**Q922M7 Ashwin, Mus musculus**

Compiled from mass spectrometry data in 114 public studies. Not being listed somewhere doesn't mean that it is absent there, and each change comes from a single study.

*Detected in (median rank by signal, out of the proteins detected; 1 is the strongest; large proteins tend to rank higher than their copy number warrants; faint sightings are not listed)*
- primary myoblasts [#2100 of 6000 (1 study)]
- mIMCD3 cells [#2400 of 5400 (1 study)]
- midbrain [#2400 of 5100 (1 study)]
- retina [#2900 of 6900 (2 studies, 2800 to 3000)]
- embryonic cerebral cortex [#2800 of 6200 (2 studies, 2000 to 3500)]
- pancreas [#3100 of 7900 (1 study)]
- C2C12 myotubes [#2600 of 5300 (2 studies, 2000 to 3200)]
- spinal cord neural stem cells [#2700 of 5400 (1 study)]
- activated CD4+ T cells [#2400 of 4400 (1 study)]
- activated splenocytes [#2700 of 5000 (1 study)]
- immortalized bone marrow-derived macrophages [#2700 of 4400 (1 study)]
- blood progenitor cells [#3700 of 8300 (1 study)]
- skeletal muscle [#2500 of 3700 (1 study)]
- embryo head [#3600 of 7400 (1 study)]
- cortical neurons [#3300 of 6200 (2 studies, 2500 to 4200)]
- cerebral cortex [#2900 of 4600 (2 studies, 1500 to 4300)]
- microglia [#3500 of 6700 (4 studies, 2500 to 4500)]
- neocortex [#3100 of 5100 (1 study)]
- spinal cord stem cell cultures [#3800 of 7700 (1 study)]
- mast cells [#3500 of 6600 (1 study)]
- glomeruli [#4400 of 9700 (1 study)]
- somites [#3900 of 7500 (1 study)]
- striatum [#3800 of 7000 (2 studies, 2500 to 5100)]
- retinal progenitor cells [#3200 of 4700 (1 study)]
- embryonic stem cells [#3500 of 5600 (12 studies, middle half 3100 to 4300)]
- pluripotent stem cells [#3900 of 7000 (1 study)]
- LM3 cells [#3500 of 5800 (1 study)]
- podocytes [#4000 of 7400 (1 study)]
- C2C12 cells [#4000 of 7200 (1 study)]
- anterior presomitic mesoderm [#4100 of 7500 (1 study)]
- CD8+ T cells [#4000 of 6900 (7 studies, 3800 to 4500)]
- small cell lung cancer cells [#3700 of 5700 (1 study)]
- splenic red pulp macrophages [#4000 of 6400 (1 study)]
- liver [#4300 of 7500 (2 studies, 2600 to 6000)]
- T cells [#4100 of 6800 (2 studies, 4000 to 4300)]
- muscle stem cells [#4200 of 6900 (1 study)]
- posterior presomitic mesoderm [#4300 of 7400 (1 study)]
- thymus [#4500 of 8000 (1 study)]
- cerebellum [#4100 of 6500 (2 studies, 4000 to 4200)]
- head [#3900 of 5800 (1 study)]
- LLC cells [#3800 of 5500 (1 study)]
- hippocampal neurons [#4600 of 8000 (1 study)]
- CD4+ T cells [#4400 of 7000 (2 studies, 3300 to 5400)]
- NIH-3T3 cells [#4300 of 6800 (1 study)]
- BV-2 cells [#4700 of 8100 (1 study)]
- astrocytes [#4200 of 6200 (1 study)]
- kidney glomerulus [#5100 of 8800 (1 study)]
- kidney [#5000 of 8700 (2 studies, 4000 to 6000)]
- activated B cells [#4800 of 7800 (2 studies, 4600 to 4900)]
- MutuDC cells [#4300 of 6400 (1 study)]
- B cells [#4700 of 7500 (1 study)]
- embryonic fibroblasts [#4500 of 6900 (7 studies, 2700 to 5800)]
- brain [#5200 of 8900 (4 studies, 4300 to 6500)]
- lymph node T cells [#4600 of 7000 (1 study)]
- lung fibroblasts [#4700 of 7100 (1 study)]
- Th2 cells [#4800 of 7200 (1 study)]
- pancreatic islets [#5200 of 8500 (2 studies, 5200 to 5300)]
- hippocampus [#4900 of 7200 (2 studies, 4600 to 5200)]
- thalamus [#5800 of 8800 (1 study)]
- testis [#6100 of 8900 (2 studies, 5000 to 7300)]

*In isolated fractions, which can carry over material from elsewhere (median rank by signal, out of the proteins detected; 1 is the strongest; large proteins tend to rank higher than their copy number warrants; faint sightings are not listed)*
- embryonic stem cells, nucleus [#1700 of 6700 (1 study)]
- embryonic stem cells, chromatin [#2300 of 7900 (1 study)]

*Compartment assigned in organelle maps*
- nucleus, non-chromatin [E14TG2a cells]

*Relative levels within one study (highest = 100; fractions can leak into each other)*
- microglia 100, BV-2 cells 53, cultured microglia 22

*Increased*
- B cells purified from lymph nodes of adult C57BL/6 mice | anti-CD40 + IL-4 (40 h) vs naive | 1.6x (n=3)
- B cells purified from lymph nodes of adult C57BL/6 mice | anti-IgM (40 h) vs naive | 1.9x (n=3)
- B cells purified from lymph nodes of adult C57BL/6 mice | anti-IgM + anti-CD40 (40 h) vs naive | 1.6x (n=3)
- B cells purified from lymph nodes of adult C57BL/6 mice | anti-IgM + anti-CD40 + IL-4 (40 h) vs naive | 1.7x (n=3)
- B cells purified from lymph nodes of adult C57BL/6 mice | anti-IgM + IL-4 (40 h) vs naive | 1.8x (n=3)
- mouse embryonic stem cell-derived gastruloids | 120 h vs 0 h | 1.6x (n=3)
- intestinal epithelial cells isolated from the colon of mice | wild-type Citrobacter rodentium infection vs uninfected | 1.5x (n=2)

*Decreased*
- cytoplasmic fraction of bone marrow cells from INR leukemic mice co-cultured with bone marrow endothelial cells | Compound 27 Elovl1 inhibitor (5 days) vs vehicle | 1.5x (n=3)
- membrane fraction of bone marrow cells from INR leukemic mice co-cultured with bone marrow endothelial cells | Compound 27 Elovl1 inhibitor (7 days) vs vehicle | 1.5x (n=3)
- C2C12 mouse myotubes | sorafenib vs DMSO | 1.5x (n=3)
- CD8 T cells from spleen of mice | Ant2 knockout vs wild type | quantified only in Wild type (n=5)
- EpCAM+ colonic epithelial cells sorted from distal colon of C57BL/6 mice | wild-type C. rodentium-attached cells (6 dpi) vs uninfected | 2.4x (n=3)
- EpCAM+ colonic epithelial cells sorted from distal colon of C57BL/6 mice | CRM12 C. rodentium-attached cells (6 dpi) vs uninfected | 2.5x (n=3)
- primary cortical neurons cultured from E16.5 C57BL/6 mouse embryos | NMDA-induced chemical LTD vs untreated | 1.6x (n=4)
- mouse embryonic fibroblasts and early iPSC colonies during reprogramming with Yamanaka factors | CYLD-deficient vs wild-type, day 3 of reprogramming | 1.8x (n=3)
- epiblast-like cells differentiated for 48 h from mouse J1 embryonic stem cells vs naive mouse J1 embryonic stem cells cultured in 2i/LIF | epiblast-like cells (48 h differentiation) vs naive embryonic stem cells, both wild type | 2.4x (n=3)
- immortalized bone-marrow-derived macrophages from mice | Pam3CSK4 priming then transfected Kdo2-lipid A vs untreated | quantified only in Untreated (n=3)
- primary hepatocytes isolated from liver of adult male C57BL/6NTac mice and 2D-cultured vs liver of adult male C57BL/6NTac mice | 24 h 2D culture of primary hepatocytes vs whole liver | 3.1x (n=8)
- mouse RAW264.7 macrophage cells | heat stress vs control | 2.1x (n=3)
- back skin of adult mice | imiquimod with vehicle gel vs vehicle gel only | 1.8x (n=6)

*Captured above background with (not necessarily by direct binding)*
- anti-HA pull-downs from mouse B3 pre-B cells | HA-IKZF1 wild-type pull-down vs control cells pull-down | quantified only in IKZF1 wild type (n=3)

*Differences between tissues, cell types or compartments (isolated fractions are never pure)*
- Mus musculus | kidney vs brain | 1.5x lower (n=2)
- Mus musculus nuclear extract | kidney vs liver, ZT4 | 1.5x lower (n=3)
- Mus musculus | liver vs brain | 1.4x lower (n=2)

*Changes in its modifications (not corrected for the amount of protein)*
- S182 phosphorylation (Q922M7): quiescent primary lung fibroblasts from mice, grown to confluence in culture | 32 °C vs 37 °C, both in 350 mOsm/l medium | 1.8x higher (n=2)
- S182 phosphorylation (Q922M7): mouse NIH3T3 cell clones stably expressing human Erk1 | day 3 vs day 1 after plating, Erk1 R84H | 3.7x lower (n=3)
- S189 phosphorylation (Q922M7): 3T3-L1 adipocytes differentiated in culture from fibroblasts | insulin stimulation vs no insulin, both untreated | 1.8x higher (n=4)
- S189 phosphorylation (Q922M7): mouse Ba/F3 pro-B cells expressing JAK2 | ruxolitinib and EPO vs EPO alone, wild-type JAK2 | 1.6x lower (n=4)
- S189 phosphorylation (Q922M7): mouse embryonic stem cells (E14TG2a) differentiated towards epiblast-like cells | 30 min of epiblast-like cell induction vs untreated | 3.8x higher (n=4)
- S189 phosphorylation (Q922M7): mouse embryonic stem cells (E14TG2a) differentiated towards epiblast-like cells | 1 h of epiblast-like cell induction vs untreated | 3.9x higher (n=4)
- S189 phosphorylation (Q922M7): quiescent primary lung fibroblasts from mice, grown to confluence in culture | 32 °C vs 37 °C, both in 350 mOsm/l medium | 1.4x lower (n=2)
- S193 phosphorylation (Q922M7): 3T3-L1 adipocytes differentiated in culture from fibroblasts | insulin stimulation vs no insulin, both untreated | 7x higher (n=4)
- S193 phosphorylation (Q922M7): mouse Ba/F3 pro-B cells expressing JAK2 | JAK2 V617F vs wild-type JAK2, both untreated | 1.6x higher (n=4)
- S193 phosphorylation (Q922M7): mouse Ba/F3 pro-B cells expressing JAK2 | EPO vs untreated, wild-type JAK2 | 1.8x higher (n=4)
- S193 phosphorylation (Q922M7): mouse Ba/F3 pro-B cells expressing JAK2 | ruxolitinib and EPO vs EPO alone, wild-type JAK2 | 2.9x lower (n=4)
- S193 phosphorylation (Q922M7): mouse Ba/F3 pro-B cells expressing JAK2 V617F | MEK inhibitor vs DMSO | 1.7x lower (n=4)
- S193 phosphorylation (Q922M7): mouse Ba/F3 cells expressing FLT3-ITD with the insertion in the juxtamembrane domain | quizartinib (1.5 h) vs untreated | 2.6x lower (n=4)
- S193 phosphorylation (Q922M7): mouse Ba/F3 cells expressing FLT3-ITD with the insertion in the juxtamembrane domain | quizartinib (24 h) vs untreated | 2.8x lower (n=4)
- S193 phosphorylation (Q922M7): mouse embryonic stem cells (E14TG2a) differentiated towards epiblast-like cells | 30 min of epiblast-like cell induction vs untreated | 5.1x higher (n=4)
- S193 phosphorylation (Q922M7): mouse embryonic stem cells (E14TG2a) differentiated towards epiblast-like cells | 1 h of epiblast-like cell induction vs untreated | 5.2x higher (n=4)
- S193 phosphorylation (Q922M7): left ventricle tissue of adult mice | enalapril and metoprolol vs saline, in sham-operated mice | 2.1x lower (n=6)
- S193 phosphorylation (Q922M7): mouse NIH3T3 cell clones stably expressing human Erk1 | BVD-523 vs no inhibitor, Erk1 R84S, day 3 | 4.6x lower (n=3)
- T197 phosphorylation (Q922M7): mouse Ba/F3 pro-B cells expressing JAK2 | JAK2 V617F vs wild-type JAK2, both untreated | quantified only in WT untreated (n=4)
- T197 phosphorylation (Q922M7): mouse Ba/F3 pro-B cells expressing JAK2 | EPO vs untreated, wild-type JAK2 | 1.9x lower (n=4)
- T197 phosphorylation (Q922M7): mouse Ba/F3 pro-B cells expressing JAK2 V617F | MEK inhibitor vs DMSO | 7x lower (n=4)
- T197 phosphorylation (Q922M7): quiescent primary lung fibroblasts from mice, grown to confluence in culture | 32 °C vs 37 °C, both in 350 mOsm/l medium | 1.4x lower (n=2)
- T197 phosphorylation (Q922M7): mouse mammary tumour cells with a conditional p38a (Mapk14) allele, SILAC-labelled cultures, phosphopeptide-enriched | p38a deletion (4-hydroxytamoxifen) vs ethanol vehicle | 1.5x higher (n=7)
- T198 phosphorylation (Q922M7): mouse Ba/F3 pro-B cells expressing JAK2 | JAK2 V617F vs wild-type JAK2, both untreated | 2.1x higher (n=4)